**Leaf proteome of Arabidopsis thaliana with NAA10 knockdown versus wild type**

NAA10 is the catalytic subunit of N-terminal acetyltransferase A (NatA), which acetylates the N-termini of a large share of newly made proteins at the ribosome. Leaves of Arabidopsis plants carrying an artificial microRNA against NAA10 were compared with wild-type leaves by label-free proteomics. The study reports that depleting NatA speeds up protein turnover.

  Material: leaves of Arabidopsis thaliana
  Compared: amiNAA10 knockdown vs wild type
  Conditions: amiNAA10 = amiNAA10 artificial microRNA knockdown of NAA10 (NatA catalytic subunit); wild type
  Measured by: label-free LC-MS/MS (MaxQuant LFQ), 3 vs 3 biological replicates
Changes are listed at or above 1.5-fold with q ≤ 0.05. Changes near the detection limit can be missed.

Of 1168 proteins compared, 88 were higher and 99 lower in “amiNAA10” than in “wild type”.

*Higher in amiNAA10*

| Gene | Name | Fold | Consistent replicates |
| --- | --- | --- | --- |
| CHI | Endochitinase CHI | 6.9-fold | 3/3 |
| BCB | Blue copper protein | 5.9-fold | 3/3 |
| At2g43590 | Endochitinase At2g43590 | 3.4-fold | 3/3 |
| NHL3 | NDR1/HIN1-like protein 3 | 2.9-fold | 3/3 |
| GLN1-1 | Glutamine synthetase cytosolic isozyme 1-1 | 2.9-fold | 3/3 |
| LEC | Lectin-like protein LEC | 2.8-fold | 3/3 |
| At1g75040 | Pathogenesis-related protein 5 | 2.7-fold | 3/3 |
| GSTF7 | Glutathione S-transferase F7 | 2.6-fold | 3/3 |
| At3g16530 | Lectin-like protein At3g16530 | 2.5-fold | 3/3 |
| ECA1/ECA4 | Calcium-transporting ATPase 1, endoplasmic reticulum-type | 2.5-fold | 2/2 |
| UGT87A2 | UDP-glycosyltransferase 87A2 | 2.5-fold | 3/3 |
| PDIL1-2 | Protein disulfide isomerase-like 1-2 | 2.5-fold | 3/3 |
| CRT2 | Calreticulin-2 | 2.4-fold | 3/3 |
| CRT3 | Calreticulin-3 | 2.4-fold | 3/3 |
| BXL1 | Beta-D-xylosidase 1 | 2.4-fold | 3/3 |
| GSTF6 | Glutathione S-transferase F6 | 2.4-fold | 3/3 |
| At3g51890 | Clathrin light chain 3 | 2.3-fold | 3/3 |
| HIR3 | Hypersensitive-induced response protein 3 | 2.3-fold | 3/3 |
| HACL | 2-hydroxyacyl-CoA lyase | 2.3-fold | 3/3 |
| At5g07830 | Heparanase-like protein 1 | 2.3-fold | 3/3 |
| PER34 | Peroxidase 34 | 2.3-fold | 3/3 |
| At4g17830 | Acetylornithine deacetylase | 2.2-fold | 3/3 |
| BG3 | Probable glucan endo-1,3-beta-glucosidase BG3 | 2.2-fold | 3/3 |
| CYCLASE1 | Cyclase-like protein 1 | 2.2-fold | 3/3 |
| At1g03230 | Eukaryotic aspartyl protease family protein | 2.1-fold | 3/3 |
| PDIL1-3 | Protein disulfide isomerase-like 1-3 | 2.1-fold | 3/3 |
| At1g03220 | Eukaryotic aspartyl protease family protein | 2.1-fold | 3/3 |
| ARALYDRAFT_488161 | Uncharacterized protein | 2.1-fold | 3/3 |
| At4g25900 | Glucose-6-phosphate 1-epimerase | 2-fold | 3/3 |
| HSP90-7 | Endoplasmin homolog | 2-fold | 3/3 |
| NQR | NADPH:quinone oxidoreductase | 2-fold | 3/3 |
| GSTF2 | Glutathione S-transferase F2 | 2-fold | 3/3 |
| PAP10 | Purple acid phosphatase 10 | 2-fold | 3/3 |
| XYLA | Xylose isomerase | 2-fold | 3/3 |
| T23J7.130 | Aldose 1-epimerase | 1.9-fold | 3/3 |
| At4g29680 | Alkaline-phosphatase-like family protein | 1.9-fold | 2/2 |
| ALDH2C4 | Aldehyde dehydrogenase family 2 member C4 | 1.9-fold | 3/3 |
| HSP70-17 | Heat shock 70 kDa protein 17 | 1.9-fold | 3/3 |
| LRR-RLK | Probable leucine-rich repeat receptor-like serine/threonine-protein kinase At3g14840 | 1.8-fold | 3/3 |
| At1g33590 | Leucine-rich repeat (LRR) family protein | 1.8-fold | 3/3 |
| CNX1 | Calnexin homolog 1 | 1.8-fold | 3/3 |
| CML12 | Calmodulin-like protein 12 | 1.8-fold | 3/3 |
| BG2 | Glucan endo-1,3-beta-glucosidase, acidic isoform | 1.8-fold | 3/3 |
| FKBP62 | Peptidyl-prolyl cis-trans isomerase FKBP62 | 1.8-fold | 2/2 |
| APA1 | Aspartic proteinase A1 | 1.8-fold | 3/3 |
| At2g31390 | Probable fructokinase-1 | 1.8-fold | 3/3 |
| PER21 | Peroxidase 21 | 1.8-fold | 3/3 |
| RH38 | DEAD-box ATP-dependent RNA helicase 38 | 1.8-fold | 3/3 |
| HIR2 | Hypersensitive-induced response protein 2 | 1.8-fold | 3/3 |
| At3g19010 | 2-oxoglutarate (2OG) and Fe(II)-dependent oxygenase superfamily protein | 1.7-fold | 3/3 |
| BIP1 | Heat shock 70 kDa protein BIP1 | 1.7-fold | 3/3 |
| At5g07340 | Calnexin homolog 2 | 1.7-fold | 3/3 |
| FMT | Clustered mitochondria protein | 1.7-fold | 3/3 |
| FQR1/At4g27270 | NAD(P)H dehydrogenase (quinone) FQR1 | 1.7-fold | 3/3 |
| CRT1 | Calreticulin-1 | 1.7-fold | 3/3 |
| ALAAT1 | Alanine aminotransferase 1, mitochondrial | 1.7-fold | 3/3 |
| FKBP16-4 | Peptidyl-prolyl cis-trans isomerase FKBP16-4, chloroplastic | 1.7-fold | 2/2 |
| PDIL2-1 | Protein disulfide-isomerase like 2-1 | 1.7-fold | 3/3 |
| IGPS | Indole-3-glycerol phosphate synthase, chloroplastic | 1.7-fold | 3/3 |
| RPT4B | 26S proteasome regulatory subunit S10B homolog B | 1.7-fold | 3/3 |
| At1g30630 | Coatomer subunit epsilon-1 | 1.7-fold | 2/2 |
| PCS1 | Glutathione gamma-glutamylcysteinyltransferase 1 | 1.7-fold | 3/3 |
| CSD1 | Superoxide dismutase [Cu-Zn] 1 | 1.7-fold | 3/3 |
| At4g16260 | Probable glucan endo-1,3-beta-glucosidase At4g16260 | 1.7-fold | 3/3 |
| MPA24.10 | 2-oxoglutarate dehydrogenase, E1 component | 1.6-fold | 2/2 |
| CAM5/CAM6/CAM7 | Calmodulin-5 | 1.6-fold | 3/3 |
| At2g04690 | Uncharacterized protein At2g04690 | 1.6-fold | 2/2 |
| PAP26 | Bifunctional purple acid phosphatase 26 | 1.6-fold | 3/3 |
| GDH1 | Glutamate dehydrogenase 1 | 1.6-fold | 3/3 |
| At3g62360 | Carbohydrate-binding-like fold | 1.6-fold | 3/3 |
| At1g60420 | Probable nucleoredoxin 1 | 1.6-fold | 3/3 |
| ERDJ3B | DnaJ protein ERDJ3B | 1.6-fold | 3/3 |
| OST48 | Dolichyl-diphosphooligosaccharide--protein glycosyltransferase 48 kDa subunit | 1.6-fold | 3/3 |
| ASP2 | Aspartate aminotransferase, cytoplasmic isozyme 1 | 1.6-fold | 3/3 |
| RD19A | Cysteine protease RD19A | 1.6-fold | 2/2 |
| MMT1 | Methionine S-methyltransferase | 1.6-fold | 3/3 |
| At1g21670 | DPP6 amino-terminal domain protein | 1.6-fold | 3/3 |
| FBA3 | Fructose-bisphosphate aldolase 3, chloroplastic | 1.6-fold | 3/3 |
| HSP70-9 | Heat shock 70 kDa protein 9, mitochondrial | 1.6-fold | 3/3 |
| PURA1 | Transcription factor Pur-alpha 1 | 1.6-fold | 3/3 |
| At2g03510 | Expressed protein | 1.6-fold | 3/3 |
| PDIL1-1 | Protein disulfide isomerase-like 1-1 | 1.5-fold | 3/3 |
| At5g26710 | Glutamate--tRNA ligase, cytoplasmic | 1.5-fold | 2/2 |
| AGAL1 | Alpha-galactosidase 1 | 1.5-fold | 3/3 |
| A0A178UP13 | GAMM1 protein-like | 1.5-fold | 3/3 |
| CINV1 | Alkaline/neutral invertase CINV1 | 1.5-fold | 3/3 |
| T10K17.100 | TBCC domain-containing protein 1 | 1.5-fold | 2/2 |
| GLY3 | Persulfide dioxygenase ETHE1 homolog, mitochondrial | 1.5-fold | 3/3 |

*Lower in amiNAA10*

| Gene | Protein name | Fold | Consistent replicates |
| --- | --- | --- | --- |
| CORI3 | Cystine lyase CORI3 | 13-fold | 3/3 |
| RD29A | Low-temperature-induced 78 kDa protein | 8.8-fold | 3/3 |
| KIN2 | Stress-induced protein KIN2 | 8.3-fold | 2/2 |
| TSA1 | TSK-associating protein 1 | 5.8-fold | 3/3 |
| At3g28220 | AT3g28220/T19D11_3 | 5.1-fold | 2/2 |
| BGLU18 | Beta-D-glucopyranosyl abscisate beta-glucosidase | 4.4-fold | 3/3 |
| AOC2 | Allene oxide cyclase 2, chloroplastic | 4.1-fold | 3/3 |
| COR47 | Dehydrin COR47 | 3.9-fold | 3/3 |
| PSBS | Photosystem II 22 kDa protein, chloroplastic | 3.7-fold | 2/2 |
| ERD10 | Dehydrin ERD10 | 3.4-fold | 3/3 |
| CYP74A | Allene oxide synthase, chloroplastic | 3.4-fold | 3/3 |
| JAL35 | Jacalin-related lectin 35 | 3.2-fold | 3/3 |
| PORB | Protochlorophyllide reductase B, chloroplastic | 3.1-fold | 3/3 |
| ARGAH2 | Arginase 2, chloroplastic/mitochondrial | 2.8-fold | 3/3 |
| At4g18440 | Adenylosuccinate lyase | 2.8-fold | 3/3 |
| At3g24170 | Glutathione reductase, cytosolic | 2.8-fold | 3/3 |
| CYS1 | Cysteine proteinase inhibitor 1 | 2.7-fold | 2/2 |
| COR15B | Protein COLD-REGULATED 15B, chloroplastic | 2.6-fold | 3/3 |
| RD22 | BURP domain protein RD22 | 2.6-fold | 2/2 |
| GBSS1 | Granule-bound starch synthase 1, chloroplastic/amyloplastic | 2.6-fold | 2/2 |
| PTAC16 | Protein PLASTID TRANSCRIPTIONALLY ACTIVE 16, chloroplastic | 2.5-fold | 3/3 |
| PSBQ2 | Oxygen-evolving enhancer protein 3-2, chloroplastic | 2.5-fold | 3/3 |
| XTH4 | Xyloglucan endotransglucosylase/hydrolase protein 4 | 2.4-fold | 3/3 |
| DHAR1 | Glutathione S-transferase DHAR1, mitochondrial | 2.4-fold | 3/3 |
| ERD14 | Dehydrin ERD14 | 2.4-fold | 3/3 |
| CP29B | RNA-binding protein CP29B, chloroplastic | 2.3-fold | 3/3 |
| FBA5 | Fructose-bisphosphate aldolase 5, cytosolic | 2.2-fold | 3/3 |
| AHA11/AHA4 | ATPase 11, plasma membrane-type | 2.2-fold | 3/3 |
| At4g23670 | AT4G23670 protein | 2.2-fold | 3/3 |
| PSBP1 | Oxygen-evolving enhancer protein 2-1, chloroplastic | 2.2-fold | 3/3 |
| LOX2 | Lipoxygenase 2, chloroplastic | 2.1-fold | 3/3 |
| TPT | Triose phosphate/phosphate translocator TPT, chloroplastic | 2.1-fold | 3/3 |
| AGT1 | Serine--glyoxylate aminotransferase | 2-fold | 3/3 |
| FLA9 | Fasciclin-like arabinogalactan protein 9 | 2-fold | 3/3 |
| SOQ1 | Protein SUPPRESSOR OF QUENCHING 1, chloroplastic | 2-fold | 3/3 |
| TUBB3/TUBB2 | Tubulin beta-3 chain | 1.9-fold | 3/3 |
| CLPP5 | ATP-dependent Clp protease proteolytic subunit 5, chloroplastic | 1.9-fold | 2/2 |
| PIP2-1 | Aquaporin PIP2-1 | 1.9-fold | 2/2 |
| HPR | Glycerate dehydrogenase HPR, peroxisomal | 1.9-fold | 3/3 |
| petC | Cytochrome b6-f complex iron-sulfur subunit, chloroplastic | 1.8-fold | 3/3 |
| LHCB2.2/LHCB2.1 | Chlorophyll a-b binding protein 2.2, chloroplastic | 1.8-fold | 3/3 |
| At1g09310 | T31J12.3 protein | 1.8-fold | 2/2 |
| CAD9 | Probable cinnamyl alcohol dehydrogenase 9 | 1.8-fold | 3/3 |
| GLYK | D-glycerate 3-kinase, chloroplastic | 1.8-fold | 3/3 |
| SAHH2 | Adenosylhomocysteinase 2 | 1.8-fold | 3/3 |
| TL17 | Thylakoid lumenal 17.4 kDa protein, chloroplastic | 1.8-fold | 2/2 |
| FLA2 | Fasciclin-like arabinogalactan protein 2 | 1.8-fold | 3/3 |
| psbC | Photosystem II CP43 reaction center protein | 1.8-fold | 3/3 |
| RCA | Ribulose bisphosphate carboxylase/oxygenase activase, chloroplastic | 1.7-fold | 3/3 |
| GAPB | Glyceraldehyde-3-phosphate dehydrogenase GAPB, chloroplastic | 1.7-fold | 3/3 |
| At1g58270 | Expressed protein | 1.7-fold | 2/2 |
| P5CSA | Delta-1-pyrroline-5-carboxylate synthase A | 1.7-fold | 3/3 |
| ATX1 | Copper transport protein ATX1 | 1.7-fold | 3/3 |
| F6D8.27 | F6D8.27 protein | 1.7-fold | 3/3 |
| rpl22 | Large ribosomal subunit protein uL22c | 1.7-fold | 2/2 |
| At5g02940 | Putative ion channel POLLUX-like 1 | 1.7-fold | 2/2 |
| psbE | Cytochrome b559 subunit alpha | 1.7-fold | 3/3 |
| TUBB4 | Tubulin beta-4 chain | 1.7-fold | 2/2 |
| ERD7 | Protein EARLY-RESPONSIVE TO DEHYDRATION 7, chloroplastic | 1.7-fold | 3/3 |
| PHOT2 | Phototropin-2 | 1.7-fold | 2/2 |
| SHM1 | Serine hydroxymethyltransferase 1, mitochondrial | 1.7-fold | 3/3 |
| PHS2 | Alpha-glucan phosphorylase 2, cytosolic | 1.7-fold | 3/3 |
| At2g21960 | Expressed protein | 1.7-fold | 2/2 |
| PSBO1 | Oxygen-evolving enhancer protein 1-1, chloroplastic | 1.7-fold | 3/3 |
| ENODL2 | Early nodulin-like protein 2 | 1.7-fold | 3/3 |
| LHCA1 | Chlorophyll a-b binding protein 6, chloroplastic | 1.7-fold | 2/2 |
| SBE2.1 | 1,4-alpha-glucan-branching enzyme 2-1, chloroplastic/amyloplastic | 1.7-fold | 3/3 |
| VIPP1 | Membrane-associated protein VIPP1, chloroplastic | 1.7-fold | 3/3 |
| PMDH2 | Malate dehydrogenase 2, peroxisomal | 1.6-fold | 3/3 |
| GLDP1 | Glycine dehydrogenase (decarboxylating) 1, mitochondrial | 1.6-fold | 3/3 |
| G6PD5 | Glucose-6-phosphate 1-dehydrogenase 5, cytoplasmic | 1.6-fold | 2/2 |
| HEMB1 | Delta-aminolevulinic acid dehydratase 1, chloroplastic | 1.6-fold | 3/3 |
| psaB | Photosystem I P700 chlorophyll a apoprotein A2 | 1.6-fold | 3/3 |
| psbB | Photosystem II CP47 reaction center protein | 1.6-fold | 3/3 |
| AXX17_At3g54180 | Rhodanese domain-containing protein | 1.6-fold | 3/3 |
| psbD | Photosystem II D2 protein | 1.6-fold | 3/3 |
| CCaP1 | Cytosolic calcium-binding protein 1 | 1.6-fold | 3/3 |
| psbA | Photosystem II protein D1 | 1.6-fold | 3/3 |
| GWD3 | Phosphoglucan, water dikinase, chloroplastic | 1.6-fold | 3/3 |
| LRX5 | Leucine-rich repeat extensin-like protein 5 | 1.6-fold | 3/3 |
| ESM1 | GDSL esterase/lipase ESM1 | 1.6-fold | 3/3 |
| RBG7 | Glycine-rich RNA-binding protein 7 | 1.6-fold | 3/3 |
| PHOT1 | Phototropin-1 | 1.6-fold | 3/3 |
| psaA | Photosystem I P700 chlorophyll a apoprotein A1 | 1.6-fold | 2/2 |
| PSAE1 | Photosystem I reaction center subunit IV A, chloroplastic | 1.6-fold | 3/3 |
| PLC2 | Phosphoinositide phospholipase C 2 | 1.6-fold | 3/3 |
| HOL1 | Thiocyanate methyltransferase 1 | 1.6-fold | 3/3 |
| At3g55800 | Sedoheptulose-1,7-bisphosphatase, chloroplastic | 1.6-fold | 3/3 |
| SECA1 | Protein translocase subunit SECA1, chloroplastic | 1.6-fold | 3/3 |
| ndhH | NAD(P)H-quinone oxidoreductase subunit H, chloroplastic | 1.5-fold | 2/2 |
| At1g17220 | Translation initiation factor IF-2, chloroplastic | 1.5-fold | 3/3 |
| TUBA4/TUBA6/TUBA2 | Tubulin alpha-4 chain | 1.5-fold | 3/3 |
| TUBB5 | Tubulin beta-5 chain | 1.5-fold | 3/3 |
| ARALYDRAFT_482500 | Glycine cleavage system H protein | 1.5-fold | 3/3 |
| PSAF | Photosystem I reaction center subunit III, chloroplastic | 1.5-fold | 3/3 |
| PGRL1A | PGR5-like protein 1A, chloroplastic | 1.5-fold | 3/3 |
| CFBP1 | Fructose-1,6-bisphosphatase 1, chloroplastic | 1.5-fold | 3/3 |
| AKR2A | Ankyrin repeat domain-containing protein 2A | 1.5-fold | 3/3 |
| PSBQ1 | Oxygen-evolving enhancer protein 3-1, chloroplastic | 1.5-fold | 3/3 |

Defence-related proteins rise, among them chitinases, PR5, NHL3, hypersensitive-induced response proteins and several phi-class glutathione S-transferases. The protein-folding machinery of the endoplasmic reticulum also rises (PDIL1-2, PDIL1-3, calreticulin-2 and -3). Dehydrins, the cold-responsive RD29A and KIN2, and the jasmonate pathway enzymes AOC2 and allene oxide synthase fall.